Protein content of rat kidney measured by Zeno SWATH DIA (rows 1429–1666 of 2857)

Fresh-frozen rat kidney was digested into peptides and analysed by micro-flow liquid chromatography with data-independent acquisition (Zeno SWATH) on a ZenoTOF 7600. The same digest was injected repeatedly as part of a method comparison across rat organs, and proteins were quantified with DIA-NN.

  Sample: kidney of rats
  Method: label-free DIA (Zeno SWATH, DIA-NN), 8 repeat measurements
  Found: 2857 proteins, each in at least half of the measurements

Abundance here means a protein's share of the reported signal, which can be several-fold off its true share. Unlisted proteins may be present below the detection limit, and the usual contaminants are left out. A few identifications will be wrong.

1429. RNA binding motif protein, X-linked-like-1 (Rbmxl1) — 63 ppm
1430. Guanine nucleotide-binding protein subunit alpha-13 (Gna13) — 63 ppm
1431. Transmembrane protein 11, mitochondrial (Tmem11) — 63 ppm
1432. Haloacid dehalogenase-like hydrolase domain-containing protein 2 (Hdhd2) — 63 ppm
1433. Solute carrier family 23 member 1 (Slc23a1) — 63 ppm
1434. ER membrane protein complex subunit 2 (Emc2) — 63 ppm
1435. Large ribosomal subunit protein P1 (Rplp1) — 63 ppm
1436. Myc box-dependent-interacting protein 1 (Bin1) — 62 ppm
1437. Cysteine and histidine-rich domain-containing protein 1 (Chordc1) — 62 ppm
1438. Brain acid soluble protein 1 (Basp1) — 62 ppm
1439. 5'-AMP-activated protein kinase catalytic subunit alpha-2 (Prkaa2) — 62 ppm
1440. U5 small nuclear ribonucleoprotein 200 kDa helicase (Snrnp200) — 62 ppm
1441. PRA1 family protein 3 (Arl6ip5) — 62 ppm
1442. N-acetylglucosamine-6-phosphate deacetylase (Amdhd2) — 62 ppm
1443. Flotillin-1 (Flot1) — 62 ppm
1444. Armadillo repeat-containing protein 10 (Armc10) — 61 ppm
1445. ER membrane protein complex subunit 8 (Emc8) — 61 ppm
1446. Large ribosomal subunit protein uL11m (Mrpl11) — 61 ppm
1447. Cullin-3 (Cul3) — 61 ppm
1448. Golgi reassembly-stacking protein 2 (Gorasp2) — 61 ppm
1449. Na(+)/dicarboxylate cotransporter 3 (Slc13a3) — 61 ppm
1450. Serine/threonine-protein phosphatase 2A 55 kDa regulatory subunit B alpha isoform (Ppp2r2a) — 61 ppm
1451. Extracellular calcium-sensing receptor (Casr) — 61 ppm
1452. Proteasome subunit beta type-9 (Psmb9) — 60 ppm
1453. HBS1-like protein (Hbs1l) — 60 ppm
1454. Eukaryotic translation initiation factor 5B (Eif5b) — 60 ppm
1455. EF-hand domain-containing protein D2 (Efhd2) — 60 ppm
1456. A-kinase anchor protein 12 (Akap12) — 60 ppm
1457. Branched-chain alpha-ketoacid dehydrogenase kinase (Bckdk) — 60 ppm
1458. Arfaptin-1 (Arfip1) — 60 ppm
1459. Vacuolar protein-sorting-associated protein 25 (Vps25) — 59 ppm
1460. Glycogenin-1 (Gyg1) — 59 ppm
1461. Phosphatidylinositol 5-phosphate 4-kinase type-2 gamma (Pip4k2c) — 59 ppm
1462. Regulator of microtubule dynamics protein 2 (Rmdn2) — 59 ppm
1463. Transcription elongation factor A protein 1 (Tcea1) — 59 ppm
1464. Dephospho-CoA kinase domain-containing protein (Dcakd) — 58 ppm
1465. Phenylalanine--tRNA ligase alpha subunit (Farsa) — 58 ppm
1466. Uroporphyrinogen decarboxylase (Urod) — 58 ppm
1467. WASH complex subunit 2 (Washc2) — 58 ppm
1468. Chloride intracellular channel protein 5 (Clic5) — 58 ppm
1469. Thimet oligopeptidase (Thop1) — 58 ppm
1470. NudC domain-containing protein 2 (Nudcd2) — 58 ppm
1471. Cytosolic Fe-S cluster assembly factor NUBP2 (Nubp2) — 58 ppm
1472. Poly(U)-binding-splicing factor PUF60 (Puf60) — 58 ppm
1473. 60 kDa lysophospholipase (Aspg) — 57 ppm
1474. Geranylgeranyl transferase type-2 subunit alpha (Rabggta) — 57 ppm
1475. CUGBP Elav-like family member 1 (Celf1) — 57 ppm
1476. Mitochondrial disaggregase (Clpb) — 57 ppm
1477. Acidic leucine-rich nuclear phosphoprotein 32 family member E (Anp32e) — 57 ppm
1478. Tyrosine-protein phosphatase non-receptor type 23 (Ptpn23) — 57 ppm
1479. Thymosin beta-4 (Tmsb4x) — 57 ppm
1480. Oxysterol-binding protein-related protein 1 (Osbpl1a) — 57 ppm
1481. Coiled-coil domain-containing protein 22 (Ccdc22) — 57 ppm
1482. Cadherin-1 (Cdh1) — 56 ppm
1483. Fascin (Fscn1) — 56 ppm
1484. C-terminal-binding protein 1 (Ctbp1) — 56 ppm
1485. Phosphatidylinositol 3-kinase regulatory subunit alpha (Pik3r1) — 56 ppm
1486. Trans-Golgi network integral membrane protein TGN38 (Ttgn1) — 56 ppm
1487. Kynureninase (Kynu) — 56 ppm
1488. Inositol monophosphatase 2 (Impa2) — 56 ppm
1489. Large ribosomal subunit protein eL29 (Rpl29) — 56 ppm
1490. GTP-binding protein Rheb (Rheb) — 56 ppm
1491. Copper chaperone for superoxide dismutase (Ccs) — 56 ppm
1492. Large ribosomal subunit protein uL14m (Mrpl14) — 56 ppm
1493. Beta-Ala-His dipeptidase (Cndp1) — 55 ppm
1494. Nucleoside diphosphate kinase A (Nme1) — 55 ppm
1495. Ectonucleotide pyrophosphatase/phosphodiesterase family member 5 (Enpp5) — 55 ppm
1496. Protein kinase C delta type (Prkcd) — 55 ppm
1497. Acetyl-CoA acetyltransferase, cytosolic (Acat2) — 55 ppm
1498. Rho-associated protein kinase 2 (Rock2) — 55 ppm
1499. ATP-dependent (S)-NAD(P)H-hydrate dehydratase (Naxd) — 55 ppm
1500. Golgi resident protein GCP60 (Acbd3) — 55 ppm
1501. Septin-8 (Septin8) — 55 ppm
1502. Ubiquinone biosynthesis monooxygenase COQ6, mitochondrial (Coq6) — 55 ppm
1503. Peptidyl-prolyl cis-trans isomerase F, mitochondrial (Ppif) — 55 ppm
1504. WASH complex subunit 1 (Washc1) — 55 ppm
1505. Serine/threonine-protein phosphatase PP1-gamma catalytic subunit (Ppp1cc) — 55 ppm
1506. Septin-5 (Septin5) — 55 ppm
1507. Histone deacetylase 1 (Hdac1) — 54 ppm
1508. Glycerol-3-phosphate dehydrogenase, mitochondrial (Gpd2) — 54 ppm
1509. Nicastrin (Ncstn) — 54 ppm
1510. Afadin (Afdn) — 54 ppm
1511. Exocyst complex component 3 (Exoc3) — 54 ppm
1512. UBX domain-containing protein 1 (Ubxn1) — 54 ppm
1513. Amine oxidase [flavin-containing] B (Maob) — 54 ppm
1514. Nuclear RNA export factor 1 (Nxf1) — 54 ppm
1515. Atlastin-1 (Atl1) — 54 ppm
1516. Ethylmalonyl-CoA decarboxylase (Echdc1) — 54 ppm
1517. F-box only protein 6 (Fbxo6) — 54 ppm
1518. Guanine nucleotide-binding protein G(i) subunit alpha-1 (Gnai1) — 54 ppm
1519. AH receptor-interacting protein (Aip) — 54 ppm
1520. 5'-AMP-activated protein kinase subunit gamma-1 (Prkag1) — 54 ppm
1521. Ubiquitin-like modifier-activating enzyme 5 (Uba5) — 54 ppm
1522. Toll-interacting protein (Tollip) — 54 ppm
1523. Transmembrane 9 superfamily member 2 (Tm9sf2) — 53 ppm
1524. Probable cytosolic iron-sulfur protein assembly protein CIAO1 (Ciao1) — 53 ppm
1525. Protein Niban 2 (Niban2) — 53 ppm
1526. Syntenin-1 (Sdcbp) — 53 ppm
1527. Collagen alpha-1(XII) chain (Col12a1) — 53 ppm
1528. Mitochondrial potassium channel ATP-binding subunit (Abcb8) — 53 ppm
1529. Hepatocyte growth factor-regulated tyrosine kinase substrate (Hgs) — 53 ppm
1530. Vesicle-associated membrane protein 7 (Vamp7) — 53 ppm
1531. COP9 signalosome complex subunit 3 (Cops3) — 53 ppm
1532. Proliferating cell nuclear antigen (Pcna) — 53 ppm
1533. Serine protease inhibitor A3M (Serpina3m) — 53 ppm
1534. Protein FAM107B (Fam107b) — 53 ppm
1535. AMP deaminase 2 (Ampd2) — 53 ppm
1536. Guanine nucleotide exchange factor MSS4 (Rabif) — 52 ppm
1537. CB1 cannabinoid receptor-interacting protein 1 (Cnrip1) — 52 ppm
1538. Serine/threonine-protein kinase N2 (Pkn2) — 52 ppm
1539. Methyl-CpG-binding protein 2 (Mecp2) — 52 ppm
1540. Lysosomal acid phosphatase (Acp2) — 52 ppm
1541. Protein phosphatase 1A (Ppm1a) — 52 ppm
1542. Meiosis regulator and mRNA stability factor 1 (Marf1) — 52 ppm
1543. Rho guanine nucleotide exchange factor 7 (Arhgef7) — 52 ppm
1544. ATP-binding cassette sub-family F member 1 (Abcf1) — 52 ppm
1545. Hepatoma-derived growth factor-related protein 3 (Hdgfl3) — 52 ppm
1546. STE20-like serine/threonine-protein kinase (Slk) — 52 ppm
1547. tRNA N6-adenosine threonylcarbamoyltransferase (Osgep) — 52 ppm
1548. Collagen alpha-1(V) chain (Col5a1) — 52 ppm
1549. Thioredoxin-related transmembrane protein 2 (Tmx2) — 52 ppm
1550. Inositol 1,4,5-trisphosphate-gated calcium channel ITPR1 (Itpr1) — 51 ppm
1551. Oxygen-dependent coproporphyrinogen-III oxidase, mitochondrial (Cpox) — 51 ppm
1552. 3-keto-steroid reductase/17-beta-hydroxysteroid dehydrogenase 7 (Hsd17b7) — 51 ppm
1553. Methyltransferase-like 26 (Mettl26) — 51 ppm
1554. Cyclic AMP-responsive element-binding protein 1 (Creb1) — 51 ppm
1555. E3 UFM1-protein ligase 1 (Ufl1) — 51 ppm
1556. PRKC apoptosis WT1 regulator protein (Pawr) — 51 ppm
1557. Glycerophosphocholine cholinephosphodiesterase ENPP6 (Enpp6) — 51 ppm
1558. ADP-ribosylation factor-binding protein GGA3 (Gga3) — 50 ppm
1559. Choline/ethanolaminephosphotransferase 1 (Cept1) — 50 ppm
1560. STAM-binding protein (Stambp) — 50 ppm
1561. Methylthioribose-1-phosphate isomerase (Mri1) — 50 ppm
1562. Ferritin heavy chain (Fth1) — 50 ppm
1563. Vesicle transport through interaction with t-SNAREs homolog 1B (Vti1b) — 50 ppm
1564. Proton-coupled zinc antiporter SLC30A1 (Slc30a1) — 50 ppm
1565. Allograft inflammatory factor 1 (Aif1) — 50 ppm
1566. Copine-1 (Cpne1) — 50 ppm
1567. Structural maintenance of chromosomes protein 1A (Smc1a) — 50 ppm
1568. ADP-ribosylation factor GTPase-activating protein 3 (Arfgap3) — 50 ppm
1569. Membrane-associated progesterone receptor component 2 (Pgrmc2) — 50 ppm
1570. Transmembrane emp24 domain-containing protein 7 (Tmed7) — 50 ppm
1571. Exocyst complex component 7 (Exoc7) — 50 ppm
1572. Protein YIPF4 (Yipf4) — 50 ppm
1573. PEST proteolytic signal-containing nuclear protein (Pcnp) — 49 ppm
1574. Lipolysis-stimulated lipoprotein receptor (Lsr) — 49 ppm
1575. Platelet endothelial cell adhesion molecule (Pecam1) — 49 ppm
1576. Protein mago nashi homolog (Magoh) — 49 ppm
1577. Prolyl endopeptidase (Prep) — 49 ppm
1578. Probable ATP-dependent RNA helicase DDX46 (Ddx46) — 49 ppm
1579. Caspase-6 (Casp6) — 49 ppm
1580. Fibromodulin (Fmod) — 48 ppm
1581. H(+)/Cl(-) exchange transporter 5 (Clcn5) — 48 ppm
1582. Proteasomal ubiquitin receptor ADRM1 (Adrm1) — 48 ppm
1583. H/ACA ribonucleoprotein complex subunit DKC1 (Dkc1) — 48 ppm
1584. Epsin-1 (Epn1) — 48 ppm
1585. Tyrosine-protein phosphatase non-receptor type 6 (Ptpn6) — 48 ppm
1586. Cold-inducible RNA-binding protein (Cirbp) — 48 ppm
1587. KH domain-containing RNA-binding protein QKI (Qki) — 48 ppm
1588. Aldehyde oxidase 1 (Aox1) — 48 ppm
1589. Cell surface glycoprotein MUC18 (Mcam) — 48 ppm
1590. Coiled-coil domain-containing protein 93 (Ccdc93) — 48 ppm
1591. Inosine-5'-monophosphate dehydrogenase 2 (Impdh2) — 48 ppm
1592. Uncharacterized protein C7orf57 homolog (A0JPQ1) — 48 ppm
1593. Syndecan-4 (Sdc4) — 47 ppm
1594. Islet cell autoantigen 1-like protein (Ica1l) — 47 ppm
1595. Bis(5'-nucleosyl)-tetraphosphatase [asymmetrical] (Nudt2) — 47 ppm
1596. Signal recognition particle receptor subunit beta (Srprb) — 47 ppm
1597. Complement factor D (Cfd) — 47 ppm
1598. Arsenite methyltransferase (As3mt) — 47 ppm
1599. Unconventional myosin-Ib (Myo1b) — 47 ppm
1600. Biotinidase (Btd) — 47 ppm
1601. NLR family member X1 (Nlrx1) — 47 ppm
1602. Protein phosphatase 1H (Ppm1h) — 47 ppm
1603. Cytokine-like nuclear factor N-PAC (Glyr1) — 47 ppm
1604. Glutathione S-transferase A6 (Gsta6) — 47 ppm
1605. E3 ubiquitin-protein ligase RNF181 (Rnf181) — 46 ppm
1606. Receptor-type tyrosine-protein phosphatase S (Ptprs) — 46 ppm
1607. Sodium-coupled neutral amino acid transporter 3 (Slc38a3) — 46 ppm
1608. Superkiller complex protein 8 (Skic8) — 46 ppm
1609. Glutamate receptor ionotropic, NMDA 2B (Grin2b) — 46 ppm
1610. Agrin (Agrn) — 46 ppm
1611. Nucleoprotein TPR (Tpr) — 46 ppm
1612. NmrA-like family domain-containing protein 1 (Nmral1) — 46 ppm
1613. Poly [ADP-ribose] polymerase 1 (Parp1) — 46 ppm
1614. Prenylcysteine oxidase 1 (Pcyox1) — 46 ppm
1615. Ubiquinol-cytochrome-c reductase complex assembly factor 2 (Uqcc2) — 46 ppm
1616. Dual specificity mitogen-activated protein kinase kinase 2 (Map2k2) — 46 ppm
1617. Abl interactor 1 (Abi1) — 46 ppm
1618. PAT complex subunit CCDC47 (Ccdc47) — 46 ppm
1619. BAR/IMD domain-containing adapter protein 2 (Baiap2) — 46 ppm
1620. Disintegrin and metalloproteinase domain-containing protein 1 (Adam1) — 46 ppm
1621. Casein kinase I isoform alpha (Csnk1a1) — 46 ppm
1622. Ryanodine receptor 2 (Ryr2) — 46 ppm
1623. Surfeit locus protein 1 (Surf1) — 46 ppm
1624. SWI/SNF-related matrix-associated actin-dependent regulator of chromatin subfamily A member 4 (Smarca4) — 45 ppm
1625. Olfactomedin-like protein 3 (Olfml3) — 45 ppm
1626. Matrix Gla protein (Mgp) — 45 ppm
1627. Protein phosphatase methylesterase 1 (Ppme1) — 45 ppm
1628. Serine/threonine-protein phosphatase 5 (Ppp5c) — 45 ppm
1629. Ectonucleoside triphosphate diphosphohydrolase 1 (Entpd1) — 45 ppm
1630. Tyrosine-protein kinase Yes (Yes1) — 45 ppm
1631. Glycerophosphodiester phosphodiesterase 1 (Gde1) — 45 ppm
1632. Ribonuclease 4 (Rnase4) — 45 ppm
1633. Adipocyte enhancer-binding protein 1 (Aebp1) — 45 ppm
1634. Serine/threonine-protein kinase Sgk2 (Sgk2) — 45 ppm
1635. Tubulointerstitial nephritis antigen-like (Tinagl1) — 44 ppm
1636. Cullin-5 (Cul5) — 44 ppm
1637. Endophilin-B1 (Sh3glb1) — 44 ppm
1638. ADP-ribosylation factor-like protein 2 (Arl2) — 44 ppm
1639. Ubiquitin-conjugating enzyme E2 Z (Ube2z) — 44 ppm
1640. CAP-Gly domain-containing linker protein 2 (Clip2) — 44 ppm
1641. NADH dehydrogenase [ubiquinone] 1 alpha subcomplex assembly factor 4 (Ndufaf4) — 44 ppm
1642. Multiple coagulation factor deficiency protein 2 homolog (Mcfd2) — 44 ppm
1643. N-acylglucosamine 2-epimerase (Renbp) — 44 ppm
1644. Peptidyl-prolyl cis-trans isomerase FKBP8 (Fkbp8) — 44 ppm
1645. PX domain-containing protein kinase-like protein (Pxk) — 44 ppm
1646. Cyclin-G-associated kinase (Gak) — 44 ppm
1647. Epithelial cell adhesion molecule (Epcam) — 44 ppm
1648. V-type proton ATPase 16 kDa proteolipid subunit c (Atp6v0c) — 44 ppm
1649. Gamma-synuclein (Sncg) — 44 ppm
1650. Protein CutA (Cuta) — 44 ppm
1651. Monocarboxylate transporter 1 (Slc16a1) — 44 ppm
1652. Microtubule-associated protein 1 light chain 3 alpha (Map1lc3a) — 44 ppm
1653. Cytosolic acyl coenzyme A thioester hydrolase (Acot7) — 44 ppm
1654. Decreased expression in renal and prostate cancer protein (Derpc) — 44 ppm
1655. Signal recognition particle subunit SRP54 (Srp54) — 44 ppm
1656. Vacuolar protein sorting-associated protein 45 (Vps45) — 44 ppm
1657. Rano class II histocompatibility antigen, B-1 beta chain (RT1-Bb) — 44 ppm
1658. Voltage-dependent L-type calcium channel subunit alpha-1S (Cacna1s) — 44 ppm
1659. Long-chain fatty acid transport protein 5 (Slc27a5) — 44 ppm
1660. Spondin-1 (Spon1) — 43 ppm
1661. Carboxypeptidase D (Cpd) — 43 ppm
1662. Farnesyl pyrophosphate synthase (Fdps) — 43 ppm
1663. Porphobilinogen deaminase (Hmbs) — 43 ppm
1664. Unconventional myosin-Ie (Myo1e) — 43 ppm
1665. Syndecan-2 (Sdc2) — 43 ppm
1666. Coiled-coil domain-containing protein 90B, mitochondrial (Ccdc90b) — 43 ppm